## Polar metabolites in cardiac blood plasma of high-fat-fed male 129S1 mice

Plasma from cardiac-puncture blood of male 129S1 mice, fed a 60%-fat diet for 12 weeks and briefly fasted, was profiled by HILIC LC-MS in negative mode. 129 strains resist the obesity and insulin resistance that this diet induces in C57BL/6J mice. Cardiac blood reflects systemic circulation after passage through the liver.

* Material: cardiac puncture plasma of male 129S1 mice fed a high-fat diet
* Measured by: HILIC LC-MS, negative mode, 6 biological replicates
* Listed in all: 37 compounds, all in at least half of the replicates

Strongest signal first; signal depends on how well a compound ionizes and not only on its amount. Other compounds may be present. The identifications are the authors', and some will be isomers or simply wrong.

1. Lactic acid
2. Hydroxybutyric acid or Hydroxyisobutyric acid
3. 3-Methyl-2-oxovaleric acid or 4-Methyl-2-oxovaleric acid
4. Uracil
5. 2-Oxoisovaleric acid
6. Erythronic acid or Threonic acid
7. Taurodeoxycholic acid or Taurochenodeoxycholic acid
8. 2-Oxoglutaric acid
9. 2-Hydroxyglutaric acid
10. Citric acid or Isocitric acid
11. Adipic acid or Methylglutaric acid
12. Sucrose or Lactose or Trehalose
13. Hexose
14. Cytidine
15. Pseudouridine
16. Aspartic acid
17. Glyceric acid
18. Uridine
19. Quinolinic acid
20. Inositol
21. Sorbitol
22. Fumaric acid or Maleic acid
23. Succinic acid
24. Homovanillic acid
25. Adenine
26. Pantothenic acid
27. Adonitol or Arabitol
28. 2-Hydroxy-3-methylvaleric acid or Hydroxyisocaproic acid
29. N-Acetylglutamic acid
30. Thymine
31. 4-Hydroxybenzaldehyde
32. Glutamic acid
33. 2-Aminobutyric acid
34. Sebacic acid
35. Indolelactic acid
36. Malonic acid
37. Suberic acid

Lactate, hydroxybutyrate and branched-chain keto acids provide the strongest signals, with uracil and ketoisovalerate close behind. Intensity ranks reflect negative-mode ionization as well as abundance.